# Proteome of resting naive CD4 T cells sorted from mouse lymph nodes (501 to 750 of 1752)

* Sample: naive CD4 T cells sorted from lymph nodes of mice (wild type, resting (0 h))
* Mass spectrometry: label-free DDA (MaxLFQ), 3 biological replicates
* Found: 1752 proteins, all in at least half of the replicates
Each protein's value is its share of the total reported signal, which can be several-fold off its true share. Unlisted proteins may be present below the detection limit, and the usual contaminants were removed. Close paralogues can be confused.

rank	gene	name	amount (ppm)
501	Nt5c	5'(3')-deoxyribonucleotidase, cytosolic type	130
502	Eef1b	Elongation factor 1-beta	130
503	Fasn	Fatty acid synthase	130
504	Thrap3	Thyroid hormone receptor-associated protein 3	130
505	Rprd1b	Regulation of nuclear pre-mRNA domain-containing protein 1B	130
506	Srprb	Signal recognition particle receptor subunit beta	130
507	Gimap7	GTPase, IMAP family member 7	130
508	Smc3	Structural maintenance of chromosomes protein 3	130
509	Sumo1	Small ubiquitin-related modifier 1	130
510	Cndp2	Cytosolic non-specific dipeptidase	120
511	Shmt2	Serine hydroxymethyltransferase, mitochondrial	120
512	Tmed10	Transmembrane emp24 domain-containing protein 10	120
513	Sfxn3	Sideroflexin-3	120
514	Smc1a	Structural maintenance of chromosomes protein 1A	120
515	Etfa	Electron transfer flavoprotein subunit alpha, mitochondrial	120
516	Supt5h	Transcription elongation factor SPT5	120
517	Sf3b2	Splicing factor 3B subunit 2	120
518	Atp5pb	ATP synthase peripheral stalk subunit b, mitochondrial	120
519	Hcfc1	Host cell factor 1	120
520	Khdrbs1	KH domain-containing, RNA-binding, signal transduction-associated protein 1	120
521	Fkbp1a	Peptidyl-prolyl cis-trans isomerase FKBP1A	120
522	Srrm2	Serine/arginine repetitive matrix protein 2	120
523	Cmas	N-acylneuraminate cytidylyltransferase	120
524	Ssrp1	FACT complex subunit SSRP1	120
525	Rpl28	Large ribosomal subunit protein eL28	120
526	Rpl26	Large ribosomal subunit protein uL24	120
527	Ppib	Peptidyl-prolyl cis-trans isomerase B	120
528	Canx	Calnexin	120
529	Psmc1	26S proteasome regulatory subunit 4	120
530	Esd	S-formylglutathione hydrolase	120
531	Rpl37a	Large ribosomal subunit protein eL43	120
532	Fkbp3	Peptidyl-prolyl cis-trans isomerase FKBP3	120
533	Etfb	Electron transfer flavoprotein subunit beta	120
534	Mthfd1	C-1-tetrahydrofolate synthase, cytoplasmic	120
535	Erh	Enhancer of rudimentary homolog	110
536	Psmd2	26S proteasome non-ATPase regulatory subunit 2	110
537	Ptges3	Prostaglandin E synthase 3	110
538	Top1	DNA topoisomerase 1	110
539	Slfn1	Schlafen family member 1	110
540	Copb2	Coatomer subunit beta'	110
541	Tuba4a	Tubulin alpha-4A chain	110
542	Prkcsh	Glucosidase 2 subunit beta	110
543	Capg	Macrophage-capping protein	110
544	Plec	Plectin	110
545	Tnpo1	Transportin-1	110
546	Lars1	Leucine--tRNA ligase, cytoplasmic	110
547	Eif2s2	Eukaryotic translation initiation factor 2 subunit 2	110
548	Uqcrb	Cytochrome b-c1 complex subunit 7	110
549	Spn	Leukosialin	110
550	Dpp3	Dipeptidyl peptidase 3	110
551	Vasp	Vasodilator-stimulated phosphoprotein	110
552	Eif3i	Eukaryotic translation initiation factor 3 subunit I	110
553	Vars1	Valine--tRNA ligase	110
554	Psmb4	Proteasome subunit beta type-4	110
555	Usp5	Ubiquitin carboxyl-terminal hydrolase 5	110
556	Gatd3	Glutamine amidotransferase-like class 1 domain-containing protein 3, mitochondrial	110
557	Pafah1b1	Platelet-activating factor acetylhydrolase IB subunit beta	110
558	Ikzf1	DNA-binding protein Ikaros	110
559	Capza2	F-actin-capping protein subunit alpha-2	110
560	Smarca4	SWI/SNF-related matrix-associated actin-dependent regulator of chromatin subfamily A member 4	110
561	Ndufs1	NADH-ubiquinone oxidoreductase 75 kDa subunit, mitochondrial	110
562	Sh3bp1	SH3 domain-binding protein 1	110
563	Ddx1	ATP-dependent RNA helicase DDX1	110
564	Magohb/Magoh	Protein mago nashi homolog 2	110
565	Atp5me	ATP synthase F(0) complex subunit e, mitochondrial	110
566	Adk	Adenosine kinase	110
567	Hprt1	Hypoxanthine-guanine phosphoribosyltransferase	110
568	Prkacb	cAMP-dependent protein kinase catalytic subunit beta	110
569	Cd5	T-cell surface glycoprotein CD5	110
570	Puf60	Poly(U)-binding-splicing factor PUF60	110
571	Anp32e	Acidic leucine-rich nuclear phosphoprotein 32 family member E	110
572	Dld	Dihydrolipoyl dehydrogenase, mitochondrial	100
573	Nme2	Nucleoside diphosphate kinase B	100
574	Hnrnpul1	Heterogeneous nuclear ribonucleoprotein U-like protein 1	100
575	Otub1	Ubiquitin thioesterase OTUB1	100
576	Ndufv1	NADH dehydrogenase [ubiquinone] flavoprotein 1, mitochondrial	100
577	Cbx1	Chromobox protein homolog 1	100
578	Cacybp	Calcyclin-binding protein	100
579	Pdia4	Protein disulfide-isomerase A4	100
580	Sdhb	Succinate dehydrogenase [ubiquinone] iron-sulfur subunit, mitochondrial	100
581	Add3	Gamma-adducin	100
582	Psmd13	26S proteasome non-ATPase regulatory subunit 13	100
583	Ranbp1	Ran-specific GTPase-activating protein	100
584	Rps6ka3	Ribosomal protein S6 kinase alpha-3	100
585	Prkar1a	cAMP-dependent protein kinase type I-alpha regulatory subunit	100
586	Snrpa1	U2 small nuclear ribonucleoprotein A'	100
587	Mat2a	S-adenosylmethionine synthase isoform type-2	100
588	Cpne1	Copine-1	100
589	Aimp1	Aminoacyl tRNA synthase complex-interacting multifunctional protein 1	99
590	Sae1	SUMO-activating enzyme subunit 1	99
591	Phpt1	14 kDa phosphohistidine phosphatase	99
592	Tes	Testin	99
593	Rpa1	Replication protein A 70 kDa DNA-binding subunit	98
594	Pdlim1	PDZ and LIM domain protein 1	98
595	Stk26	Serine/threonine-protein kinase 26	98
596	Chd4	Chromodomain-helicase-DNA-binding protein 4	98
597	Psmb9	Proteasome subunit beta type-9	97
598	Eif6	Eukaryotic translation initiation factor 6	97
599	Tmod3	Tropomodulin-3	97
600	Ddost	Dolichyl-diphosphooligosaccharide--protein glycosyltransferase 48 kDa subunit	97
601	Sp110	Sp110 nuclear body protein	97
602	Slc25a4	ADP/ATP translocase 1	96
603	Rassf2	Ras association domain-containing protein 2	96
604	Ddx46	Probable ATP-dependent RNA helicase DDX46	95
605	Fkbp4	Peptidyl-prolyl cis-trans isomerase FKBP4	95
606	Ldhb	L-lactate dehydrogenase B chain	95
607	Mapre1	Microtubule-associated protein RP/EB family member 1	95
608	Eif1a/Eif1ax	Eukaryotic translation initiation factor 1A	94
609	Bcap31	B-cell receptor-associated protein 31	94
610	Xrn2	5'-3' exoribonuclease 2	94
611	Cat	Catalase	93
612	Rpl32	Large ribosomal subunit protein eL32	93
613	Glod4	Glyoxalase domain-containing protein 4	92
614	Ybx1	Y-box-binding protein 1	92
615	Ube2n	Ubiquitin-conjugating enzyme E2 N	92
616	Cd247	T-cell surface glycoprotein CD3 zeta chain	92
617	Atp5mf	ATP synthase F(0) complex subunit f, mitochondrial	91
618	Vav1	Proto-oncogene vav	90
619	Eif3b	Eukaryotic translation initiation factor 3 subunit B	90
620	Chmp4b	Charged multivesicular body protein 4b	90
621	Vdac3	Non-selective voltage-gated ion channel VDAC3	90
622	Capns1	Calpain small subunit 1	90
623	Supt16h	FACT complex subunit SPT16	90
624	Stk10	Serine/threonine-protein kinase 10	89
625	Bzw1	eIF5-mimic protein 2	89
626	Hsd17b10	3-hydroxyacyl-CoA dehydrogenase type-2	89
627	Rpl36	Large ribosomal subunit protein eL36	88
628	Rbm8a	RNA-binding protein 8A	88
629	Psmc3	26S proteasome regulatory subunit 6A	88
630	Grb2	Growth factor receptor-bound protein 2	87
631	Rbm39	RNA-binding protein 39	86
632	Psmb2	Proteasome subunit beta type-2	86
633	Tomm34	Mitochondrial import receptor subunit TOM34	85
634	Psmc6	26S proteasome regulatory subunit 10B	85
635	Pfkp	ATP-dependent 6-phosphofructokinase, platelet type	85
636	Stat5a	Signal transducer and activator of transcription 5A	84
637	Eif3d	Eukaryotic translation initiation factor 3 subunit D	84
638	Ptpn1	Tyrosine-protein phosphatase non-receptor type 1	84
639	Tcea1	Transcription elongation factor A protein 1	84
640	Snrpc	U1 small nuclear ribonucleoprotein C	83
641	Anxa7	Annexin A7	83
642	Erap1	Endoplasmic reticulum aminopeptidase 1	83
643	Prps2	Ribose-phosphate pyrophosphokinase 2	83
644	Dnaja2	DnaJ homolog subfamily A member 2	83
645	Sgpl1	Sphingosine-1-phosphate lyase 1	83
646	Bin1	Myc box-dependent-interacting protein 1	82
647	Pitpna	Phosphatidylinositol transfer protein alpha isoform	82
648	Eif5	Eukaryotic translation initiation factor 5	82
649	Snrpa	U1 small nuclear ribonucleoprotein A	82
650	Acadvl	Very long-chain specific acyl-CoA dehydrogenase, mitochondrial	82
651	Csrp1	Cysteine and glycine-rich protein 1	82
652	Psmd12	26S proteasome non-ATPase regulatory subunit 12	81
653	Tgtp2/Tgtp1	T-cell-specific guanine nucleotide triphosphate-binding protein 2	81
654	Psmd6	26S proteasome non-ATPase regulatory subunit 6	81
655	Sf3a3	Splicing factor 3A subunit 3	81
656	Rcc1	Regulator of chromosome condensation	81
657	Fis1	Mitochondrial fission 1 protein	81
658	Snd1	Staphylococcal nuclease domain-containing protein 1	81
659	Nars1	Asparagine--tRNA ligase, cytoplasmic	81
660	Elp1	Elongator complex protein 1	81
661	Rnh1	Ribonuclease inhibitor	80
662	Ogdh	2-oxoglutarate dehydrogenase complex component E1	80
663	Coro1c	Coronin-1C	80
664	Smu1	WD40 repeat-containing protein SMU1	80
665	Fh	Fumarate hydratase, mitochondrial	80
666	Gimap9	GTPase IMAP family member 9	79
667	Rdx	Radixin	79
668	Ddb1	DNA damage-binding protein 1	79
669	Gdi1	Rab GDP dissociation inhibitor alpha	79
670	Bdh1	D-beta-hydroxybutyrate dehydrogenase, mitochondrial	79
671	Itgal	Integrin alpha-L	78
672	Hsph1	Heat shock protein 105 kDa	78
673	Ddt	D-dopachrome decarboxylase	78
674	Afg2a/Katnal2	ATPase family gene 2 protein homolog A	78
675	Gtpbp4	GTP-binding protein 4	77
676	Hmga1	High mobility group protein HMG-I/HMG-Y	77
677	Adsl	Adenylosuccinate lyase	77
678	Add1	Alpha-adducin	77
679	Actl6a	Actin-like protein 6A	76
680	Ube2l3	Ubiquitin-conjugating enzyme E2 L3	76
681	Hars1	Histidine--tRNA ligase, cytoplasmic	75
682	Inpp1	Inositol polyphosphate 1-phosphatase	74
683	Npepps	Puromycin-sensitive aminopeptidase	74
684	Coro7	Coronin-7	74
685	Gsr	Glutathione reductase, mitochondrial	73
686	Rtcb	RNA-splicing ligase RtcB homolog	73
687	Ddx3x	ATP-dependent RNA helicase DDX3X	73
688	Rpn2	Dolichyl-diphosphooligosaccharide--protein glycosyltransferase subunit 2	73
689	Mlec	Malectin	73
690	Ppa1	Inorganic pyrophosphatase	72
691	Yars1	Tyrosine--tRNA ligase, cytoplasmic	72
692	Parp1	Poly [ADP-ribose] polymerase 1	72
693	Uck2	Uridine-cytidine kinase 2	72
694	Hspe1	10 kDa heat shock protein, mitochondrial	71
695	H2-Q7/H2-Q9/H2-Q8	H-2 class I histocompatibility antigen, Q7 alpha chain	71
696	Rab8a	Ras-related protein Rab-8A	71
697	Mta2	Metastasis-associated protein MTA2	71
698	Mcm2	DNA replication licensing factor MCM2	71
699	Suclg1	Succinate--CoA ligase [ADP/GDP-forming] subunit alpha, mitochondrial	71
700	Nckap1l	Nck-associated protein 1-like	71
701	Rangap1	Ran GTPase-activating protein 1	71
702	Psmc5	26S proteasome regulatory subunit 8	71
703	Oxct1	Succinyl-CoA:3-ketoacid coenzyme A transferase 1, mitochondrial	71
704	Nap1l1	Nucleosome assembly protein 1-like 1	70
705	Ago2	Protein argonaute-2	70
706	Znf207	BUB3-interacting and GLEBS motif-containing protein ZNF207	70
707	Ctbp1	C-terminal-binding protein 1	70
708	Upf1	Regulator of nonsense transcripts 1	70
709	Ckb	Creatine kinase B-type	69
710	Etf1	Eukaryotic peptide chain release factor subunit 1	69
711	Acot9/Acot10	Acyl-coenzyme A thioesterase 9, mitochondrial	69
712	Sfxn1	Sideroflexin-1	69
713	Copa	Coatomer subunit alpha	69
714	Nmi	N-myc-interactor	69
715	Rab2a/Rab2b	Ras-related protein Rab-2A	68
716	Rps15	Small ribosomal subunit protein uS19	68
717	Stat3	Signal transducer and activator of transcription 3	68
718	Dnajc9	DnaJ homolog subfamily C member 9	68
719	Ndufa10	NADH dehydrogenase [ubiquinone] 1 alpha subcomplex subunit 10, mitochondrial	68
720	Hsd17b4	Peroxisomal multifunctional enzyme type 2	67
721	Rbm25	RNA-binding protein 25	67
722	Dgka	Diacylglycerol kinase alpha	67
723	Ddx6	Probable ATP-dependent RNA helicase DDX6	67
724	Ap1b1	AP-1 complex subunit beta-1	67
725	Ncbp1	Nuclear cap-binding protein subunit 1	67
726	Bclaf1	Bcl-2-associated transcription factor 1	67
727	Ahnak	AHNAK nucleoprotein	67
728	Cyfip2	Cytoplasmic FMR1-interacting protein 2	66
729	Prep	Prolyl endopeptidase	66
730	Eif3h	Eukaryotic translation initiation factor 3 subunit H	66
731	Cnbp	CCHC-type zinc finger nucleic acid binding protein	66
732	Ube2v1/Ube2v2	Ubiquitin-conjugating enzyme E2 variant 1	66
733	Paics	Bifunctional phosphoribosylaminoimidazole carboxylase/phosphoribosylaminoimidazole succinocarboxamide synthetase	66
734	Sap18	Histone deacetylase complex subunit SAP18	66
735	H2-K1/H2-D1	H-2 class I histocompatibility antigen, K-B alpha chain	66
736	Gart	Trifunctional purine biosynthetic protein adenosine-3	65
737	Tra2b	Transformer-2 protein homolog beta	65
738	Nsf	Vesicle-fusing ATPase	65
739	Smc5	Structural maintenance of chromosomes protein 5	65
740	Themis	Protein THEMIS	65
741	Nup93	Nuclear pore complex protein Nup93	65
742	Uchl3/Uchl4	Ubiquitin carboxyl-terminal hydrolase isozyme L3	65
743	Arcn1	Coatomer subunit delta	64
744	Rars1	Arginine--tRNA ligase, cytoplasmic	64
745	Ablim1	Actin-binding LIM protein 1	64
746	Ak2	Adenylate kinase 2, mitochondrial	64
747	Ighg1	Ig gamma-1 chain C region secreted form	63
748	Rpl38	Large ribosomal subunit protein eL38	63
749	Nasp	Nuclear autoantigenic sperm protein	63
750	Rasal3	RAS protein activator like-3	63